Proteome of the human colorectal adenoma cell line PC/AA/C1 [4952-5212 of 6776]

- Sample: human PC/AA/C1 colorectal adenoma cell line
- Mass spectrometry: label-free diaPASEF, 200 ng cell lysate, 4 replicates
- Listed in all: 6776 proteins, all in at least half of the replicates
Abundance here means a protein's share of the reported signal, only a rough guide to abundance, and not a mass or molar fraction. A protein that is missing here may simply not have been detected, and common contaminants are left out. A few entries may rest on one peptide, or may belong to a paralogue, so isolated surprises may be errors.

IGSF3 (Immunoglobulin superfamily member 3): 10 ppm; EPPK1 (Epiplakin): 10 ppm; RALGAPB (Ral GTPase-activating protein subunit beta): 10 ppm; NLN (Neurolysin, mitochondrial): 10 ppm; FAM98A (Protein FAM98A): 10 ppm; ASXL2 (Putative Polycomb group protein ASXL2): 10 ppm; VAMP5 (Vesicle-associated membrane protein 5): 10 ppm; LRRC7 (Leucine-rich repeat-containing protein 7): 10 ppm; UGT8 (2-hydroxyacylsphingosine 1-beta-galactosyltransferase): 10 ppm; METTL15 (12S rRNA N(4)-cytidine methyltransferase METTL15): 10 ppm; VHL (von Hippel-Lindau disease tumor suppressor): 10 ppm; CDH3 (Cadherin-3): 10 ppm; GRTP1 (Growth hormone-regulated TBC protein 1): 10 ppm; NRBP1 (Nuclear receptor-binding protein): 10 ppm; STC2 (Stanniocalcin-2): 10 ppm; MAB21L4 (Protein mab-21-like 4): 9.9 ppm; FTO (Alpha-ketoglutarate-dependent dioxygenase FTO): 9.9 ppm; RNASE6 (Ribonuclease K6): 9.9 ppm; ATP11A (Phospholipid-transporting ATPase IH): 9.9 ppm; VPS16 (Vacuolar protein sorting-associated protein 16 homolog): 9.9 ppm; PALM3 (Paralemmin-3): 9.9 ppm; KRR1 (KRR1 small subunit processome component homolog): 9.9 ppm; FNBP1 (Formin-binding protein 1): 9.9 ppm; CCDC22 (Coiled-coil domain-containing protein 22): 9.9 ppm.
DHFR (Dihydrofolate reductase): 9.9 ppm; NOP58 (Nucleolar protein 58): 9.9 ppm; SREBF1 (Sterol regulatory element-binding protein 1): 9.9 ppm; AP1M1 (AP-1 complex subunit mu-1): 9.9 ppm; AP1G2 (AP-1 complex subunit gamma-like 2): 9.9 ppm; PRR14L (Protein PRR14L): 9.8 ppm; PLA2G12A (Group XIIA secretory phospholipase A2): 9.8 ppm; SORBS3 (Vinexin): 9.8 ppm; ZNF608 (Zinc finger protein 608): 9.8 ppm; MYO10 (Unconventional myosin-X): 9.8 ppm; ADAP1 (Arf-GAP with dual PH domain-containing protein 1): 9.8 ppm; DEF6 (Differentially expressed in FDCP 6 homolog): 9.8 ppm; CUL5 (Cullin-5): 9.8 ppm; ARHGEF35 (Rho guanine nucleotide exchange factor 35): 9.8 ppm; GPS1 (COP9 signalosome complex subunit 1): 9.8 ppm; PHF3 (PHD finger protein 3): 9.8 ppm; LIPG (Endothelial lipase): 9.8 ppm; CSNK1E (Casein kinase I isoform epsilon): 9.8 ppm; MED20 (Mediator of RNA polymerase II transcription subunit 20): 9.8 ppm; UIMC1 (BRCA1-A complex subunit RAP80): 9.8 ppm; PEAK1 (Inactive tyrosine-protein kinase PEAK1): 9.8 ppm; TVP23C (Golgi apparatus membrane protein TVP23 homolog C): 9.8 ppm; VEZF1 (Vascular endothelial zinc finger 1): 9.8 ppm; SEH1L (Nucleoporin SEH1): 9.7 ppm.
LOXHD1 (Lipoxygenase homology domain-containing protein 1): 9.7 ppm; FAM83F (Protein FAM83F): 9.7 ppm; NTAQ1 (Protein N-terminal glutamine amidohydrolase): 9.7 ppm; BMI1 (Polycomb complex protein BMI-1): 9.7 ppm; DIAPH2 (Protein diaphanous homolog 2): 9.7 ppm; DDX10 (Probable ATP-dependent RNA helicase DDX10): 9.7 ppm; TMC4 (Voltage-gated chloride channel TMC4): 9.7 ppm; PARN (Poly(A)-specific ribonuclease PARN): 9.7 ppm; VWA2 (von Willebrand factor A domain-containing protein 2): 9.7 ppm; SPATA13 (Spermatogenesis-associated protein 13): 9.7 ppm; TAGLN (Transgelin): 9.7 ppm; KAZN (Kazrin): 9.7 ppm; STAT3 (Signal transducer and activator of transcription 3): 9.7 ppm; INTS3 (Integrator complex subunit 3): 9.7 ppm; GCLM (Glutamate--cysteine ligase regulatory subunit): 9.7 ppm; DDC (Aromatic-L-amino-acid decarboxylase): 9.7 ppm; TBC1D24 (TBC1 domain family member 24): 9.7 ppm; IFT27 (Intraflagellar transport protein 27 homolog): 9.7 ppm; NSUN5 (28S rRNA (cytosine-C(5))-methyltransferase): 9.7 ppm; ANTXR2 (Anthrax toxin receptor 2): 9.7 ppm; TIMP2 (Metalloproteinase inhibitor 2): 9.6 ppm; DSCC1 (Sister chromatid cohesion protein DCC1): 9.6 ppm; TNS4 (Tensin-4): 9.6 ppm; CSTF1 (Cleavage stimulation factor subunit 1): 9.6 ppm.
NUDT16L1 (Tudor-interacting repair regulator protein): 9.6 ppm; MYBL2 (Myb-related protein B): 9.6 ppm; SEC61A1 (Protein transport protein Sec61 subunit alpha isoform 1): 9.6 ppm; ASB15 (Ankyrin repeat and SOCS box protein 15): 9.6 ppm; SEC11C (Signal peptidase complex catalytic subunit SEC11C): 9.6 ppm; PBRM1 (Protein polybromo-1): 9.6 ppm; RRP7A (Ribosomal RNA-processing protein 7 homolog A): 9.6 ppm; LTV1 (Protein LTV1 homolog): 9.6 ppm; UBXN2A (UBX domain-containing protein 2A): 9.5 ppm; MRPL3 (Large ribosomal subunit protein uL3m): 9.5 ppm; AP1S1 (AP-1 complex subunit sigma-1A): 9.5 ppm; TMCC3 (Transmembrane and coiled-coil domain protein 3): 9.5 ppm; ACBD7 (Acyl-CoA-binding domain-containing protein 7): 9.5 ppm; UFSP2 (Ufm1-specific protease 2): 9.5 ppm; RNF223 (RING finger protein 223): 9.5 ppm; IMPDH1 (Inosine-5'-monophosphate dehydrogenase 1): 9.5 ppm; SRGAP1 (SLIT-ROBO Rho GTPase-activating protein 1): 9.5 ppm; ARG1 (Arginase-1): 9.5 ppm; ZNF768 (Zinc finger protein 768): 9.5 ppm; ALDH5A1 (Succinate-semialdehyde dehydrogenase, mitochondrial): 9.5 ppm; PIGT (GPI-anchor transamidase component PIGT): 9.5 ppm; TMEM222 (Transmembrane protein 222): 9.5 ppm; ETF1 (Eukaryotic peptide chain release factor subunit 1): 9.5 ppm; GPX4 (Phospholipid hydroperoxide glutathione peroxidase GPX4): 9.5 ppm.
SLCO2B1 (Solute carrier organic anion transporter family member 2B1): 9.5 ppm; ERP27 (Endoplasmic reticulum resident protein 27): 9.5 ppm; NME3 (Nucleoside diphosphate kinase 3): 9.4 ppm; MTURN (Maturin): 9.4 ppm; NTMT1 (N-terminal Xaa-Pro-Lys N-methyltransferase 1): 9.4 ppm; VPS51 (Vacuolar protein sorting-associated protein 51 homolog): 9.4 ppm; GTF3C1 (General transcription factor 3C polypeptide 1): 9.4 ppm; YJU2 (Splicing factor YJU2): 9.4 ppm; HS2ST1 (Heparan sulfate 2-O-sulfotransferase 1): 9.4 ppm; EXOC5 (Exocyst complex component 5): 9.4 ppm; ZKSCAN1 (Zinc finger protein with KRAB and SCAN domains 1): 9.4 ppm; C1orf159 (Uncharacterized protein C1orf159): 9.4 ppm; CRIM1 (Cysteine-rich motor neuron 1 protein): 9.4 ppm; PLB1 (Phospholipase B1, membrane-associated): 9.4 ppm; RPIA (Ribose-5-phosphate isomerase): 9.4 ppm; ANO10 (Anoctamin-10): 9.4 ppm; SYMPK (Symplekin): 9.4 ppm; TMEM126B (Complex I assembly factor TMEM126B, mitochondrial): 9.4 ppm; PCMTD1 (Protein-L-isoaspartate O-methyltransferase domain-containing protein 1): 9.4 ppm; PIK3R4 (Phosphoinositide 3-kinase regulatory subunit 4): 9.4 ppm; CPT1A (Carnitine O-palmitoyltransferase 1, liver isoform): 9.4 ppm; DKK1 (Dickkopf-related protein 1): 9.4 ppm; WDR48 (WD repeat-containing protein 48): 9.4 ppm; TOMM6 (Mitochondrial import receptor subunit TOM6 homolog): 9.3 ppm.
TBC1D4 (TBC1 domain family member 4): 9.3 ppm; TERF2 (Telomeric repeat-binding factor 2): 9.3 ppm; ASCC3 (Activating signal cointegrator 1 complex subunit 3): 9.3 ppm; SUDS3 (Sin3 histone deacetylase corepressor complex component SDS3): 9.3 ppm; CFH (Complement factor H): 9.3 ppm; AP2S1 (AP-2 complex subunit sigma): 9.3 ppm; AIDA (Axin interactor, dorsalization-associated protein): 9.3 ppm; TFCP2 (Alpha-globin transcription factor CP2): 9.3 ppm; CROCC (Rootletin): 9.3 ppm; NFXL1 (NF-X1-type zinc finger protein NFXL1): 9.3 ppm; IRS1 (Insulin receptor substrate 1): 9.3 ppm; PPP2R5A (Serine/threonine-protein phosphatase 2A 56 kDa regulatory subunit alpha isoform): 9.3 ppm; FZD7 (Frizzled-7): 9.3 ppm; RECQL (ATP-dependent DNA helicase Q1): 9.3 ppm; NRXN2 (Neurexin-2-beta): 9.3 ppm; MED19 (Mediator of RNA polymerase II transcription subunit 19): 9.3 ppm; PFKP (ATP-dependent 6-phosphofructokinase, platelet type): 9.3 ppm; MIS18A (Protein Mis18-alpha): 9.3 ppm; PCSK7 (Proprotein convertase subtilisin/kexin type 7): 9.3 ppm; RNF170 (E3 ubiquitin-protein ligase RNF170): 9.3 ppm; IFI30 (Gamma-interferon-inducible lysosomal thiol reductase): 9.2 ppm; DENND1A (DENN domain-containing protein 1A): 9.2 ppm; MSH2 (DNA mismatch repair protein Msh2): 9.2 ppm; GNL1 (Guanine nucleotide-binding protein-like 1): 9.2 ppm.
PAIP2B (Polyadenylate-binding protein-interacting protein 2B): 9.2 ppm; PTK2 (Focal adhesion kinase 1): 9.2 ppm; TYSND1 (Peroxisomal leader peptide-processing protease): 9.2 ppm; CHTOP (Chromatin target of PRMT1 protein): 9.2 ppm; ORC2 (Origin recognition complex subunit 2): 9.2 ppm; TBCE (Tubulin-specific chaperone E): 9.2 ppm; TK2 (Thymidine kinase 2, mitochondrial): 9.2 ppm; QPCTL (Glutaminyl-peptide cyclotransferase-like protein): 9.2 ppm; TFB1M (Dimethyladenosine transferase 1, mitochondrial): 9.2 ppm; CRYBG2: 9.2 ppm; MTCP1 (Protein p13 MTCP-1): 9.1 ppm; MYZAP (Myocardial zonula adherens protein): 9.1 ppm; LIG1 (DNA ligase 1): 9.1 ppm; NAA35 (N-alpha-acetyltransferase 35, NatC auxiliary subunit): 9.1 ppm; FCF1 (rRNA-processing protein FCF1 homolog): 9.1 ppm; CCDC85B (Coiled-coil domain-containing protein 85B): 9.1 ppm; DNAJC11 (DnaJ homolog subfamily C member 11): 9.1 ppm; UBE4A (Ubiquitin conjugation factor E4 A): 9.1 ppm; CLCN7 (H(+)/Cl(-) exchange transporter 7): 9.1 ppm; PDXP (Chronophin): 9.1 ppm; PHF6 (PHD finger protein 6): 9.1 ppm; FSAF1 (40S small subunit processome assembly factor 1): 9.1 ppm; SETD7 (Histone-lysine N-methyltransferase SETD7): 9.1 ppm; SSU72 (RNA polymerase II subunit A C-terminal domain phosphatase SSU72): 9.1 ppm.
C3orf33 (Protein C3orf33): 9.1 ppm; RNF34 (E3 ubiquitin-protein ligase RNF34): 9.1 ppm; PALS1 (Protein PALS1): 9.1 ppm; MPHOSPH8 (M-phase phosphoprotein 8): 9 ppm; SNX7 (Sorting nexin-7): 9 ppm; KIF16B (Kinesin-like protein KIF16B): 9 ppm; TPMT (Thiopurine S-methyltransferase): 9 ppm; THOC2 (THO complex subunit 2): 9 ppm; RILPL2 (RILP-like protein 2): 9 ppm; TRMT1 (tRNA (guanine(26)-N(2))-dimethyltransferase): 9 ppm; PDCL (Phosducin-like protein): 9 ppm; DHX16 (Pre-mRNA-splicing factor ATP-dependent RNA helicase DHX16): 9 ppm; NXF1 (Nuclear RNA export factor 1): 9 ppm; BAP1 (Ubiquitin carboxyl-terminal hydrolase BAP1): 9 ppm; IRF2 (Interferon regulatory factor 2): 9 ppm; AKIRIN1 (Akirin-1): 9 ppm; OGFOD3 (2-oxoglutarate and iron-dependent oxygenase domain-containing protein 3): 9 ppm; BST1 (ADP-ribosyl cyclase/cyclic ADP-ribose hydrolase 2): 9 ppm; CAV1 (Caveolin-1): 9 ppm; VAV2 (Guanine nucleotide exchange factor VAV2): 9 ppm; AVL9 (Late secretory pathway protein AVL9 homolog): 9 ppm; OARD1 (ADP-ribose glycohydrolase OARD1): 9 ppm; NKIRAS2 (NF-kappa-B inhibitor-interacting Ras-like protein 2): 9 ppm; ZNF281 (Zinc finger protein 281): 9 ppm.
RAB13 (Ras-related protein Rab-13): 9 ppm; SNUPN (Snurportin-1): 9 ppm; PLCB2 (1-phosphatidylinositol 4,5-bisphosphate phosphodiesterase beta-2): 9 ppm; GABARAP (Gamma-aminobutyric acid receptor-associated protein): 9 ppm; SPAST (Spastin): 8.9 ppm; SYNJ2 (Synaptojanin-2): 8.9 ppm; EAF2 (ELL-associated factor 2): 8.9 ppm; GPN1 (GPN-loop GTPase 1): 8.9 ppm; KIF11 (Kinesin-like protein KIF11): 8.9 ppm; TRMT44 (Probable tRNA (uracil-O(2)-)-methyltransferase): 8.9 ppm; ARL14EP (ARL14 effector protein): 8.9 ppm; MTERF3 (Transcription termination factor 3, mitochondrial): 8.9 ppm; USP1 (Ubiquitin carboxyl-terminal hydrolase 1): 8.9 ppm; FGFR1 (Fibroblast growth factor receptor 1): 8.9 ppm; LUC7L (Putative RNA-binding protein Luc7-like 1): 8.9 ppm; MOCOS (Molybdenum cofactor sulfurase): 8.9 ppm; PRPF38B (Pre-mRNA-splicing factor 38B): 8.9 ppm; RNF187 (E3 ubiquitin-protein ligase RNF187): 8.9 ppm; CMBL (Carboxymethylenebutenolidase homolog): 8.9 ppm; TMEM200A (Transmembrane protein 200A): 8.9 ppm; ZNF451 (E3 SUMO-protein ligase ZNF451): 8.9 ppm; L1RE1 (LINE-1 retrotransposable element ORF1 protein): 8.9 ppm; TPPP3 (Tubulin polymerization-promoting protein family member 3): 8.9 ppm; LRIF1 (Ligand-dependent nuclear receptor-interacting factor 1): 8.8 ppm.
PIK3R3 (Phosphatidylinositol 3-kinase regulatory subunit gamma): 8.8 ppm; BMP2K (BMP-2-inducible protein kinase): 8.8 ppm; NXN (Nucleoredoxin): 8.8 ppm; COQ6 (Ubiquinone biosynthesis monooxygenase COQ6, mitochondrial): 8.8 ppm; GPBP1 (Vasculin): 8.8 ppm; PARD6B (Partitioning defective 6 homolog beta): 8.8 ppm; GORAB (RAB6-interacting golgin): 8.8 ppm; CNOT11 (CCR4-NOT transcription complex subunit 11): 8.8 ppm; NOP9 (Nucleolar protein 9): 8.8 ppm; RNASEH2B (Ribonuclease H2 subunit B): 8.8 ppm; KIF2A (Kinesin-like protein KIF2A): 8.8 ppm; TGFB1I1 (Transforming growth factor beta-1-induced transcript 1 protein): 8.8 ppm; MMAA (Methylmalonic aciduria type A protein, mitochondrial): 8.8 ppm; RARS2 (Probable arginine--tRNA ligase, mitochondrial): 8.8 ppm; TRADD (Tumor necrosis factor receptor type 1-associated DEATH domain protein): 8.8 ppm; RFK (Riboflavin kinase): 8.8 ppm; MAML2 (Mastermind-like protein 2): 8.8 ppm; IVNS1ABP (Influenza virus NS1A-binding protein): 8.8 ppm; HOXB9 (Homeobox protein Hox-B9): 8.8 ppm; CDKN2D (Cyclin-dependent kinase 4 inhibitor D): 8.8 ppm; PDZD8 (PDZ domain-containing protein 8): 8.8 ppm; EIF2B3 (Translation initiation factor eIF2B subunit gamma): 8.7 ppm; GABPA (GA-binding protein alpha chain): 8.7 ppm; GABPB2 (GA-binding protein subunit beta-2): 8.7 ppm.
EMC2 (ER membrane protein complex subunit 2): 8.7 ppm; MPC2 (Mitochondrial pyruvate carrier 2): 8.7 ppm; KLF13 (Krueppel-like factor 13): 8.7 ppm; USH1C (Harmonin): 8.7 ppm; TAB2 (TGF-beta-activated kinase 1 and MAP3K7-binding protein 2): 8.7 ppm; SRF (Serum response factor): 8.7 ppm; TBRG4 (FAST kinase domain-containing protein 4): 8.7 ppm; MAP7D1 (MAP7 domain-containing protein 1): 8.7 ppm; ACOT11 (Acyl-coenzyme A thioesterase 11): 8.7 ppm; AACS (Acetoacetyl-CoA synthetase): 8.7 ppm; KDM1A (Lysine-specific histone demethylase 1A): 8.7 ppm; SUPT6H (Transcription elongation factor SPT6): 8.7 ppm; PGAP4 (GPI-N-acetylgalactosamine transferase PGAP4): 8.7 ppm; TPM4: 8.7 ppm; MLLT3 (Protein AF-9): 8.6 ppm; LPCAT1 (Lysophosphatidylcholine acyltransferase 1): 8.6 ppm; SPTBN2 (Spectrin beta chain, non-erythrocytic 2): 8.6 ppm; CEBPZ (CCAAT/enhancer-binding protein zeta): 8.6 ppm; TBC1D13 (TBC1 domain family member 13): 8.6 ppm; GPBP1L1 (Vasculin-like protein 1): 8.6 ppm; UBR4 (E3 ubiquitin-protein ligase UBR4): 8.6 ppm.